Cavia porcellus ALDH7A1 (Aldedh domain-containing protein)

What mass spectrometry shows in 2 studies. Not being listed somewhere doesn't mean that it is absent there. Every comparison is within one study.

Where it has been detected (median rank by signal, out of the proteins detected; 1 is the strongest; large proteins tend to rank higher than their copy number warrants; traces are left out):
* choroid; rank 180 of 6700 (1 study)
* sclera; rank 280 of 6100 (1 study)
* retina; rank 390 of 6600 (1 study)
* cochlea; rank 260 of 1300 (1 study)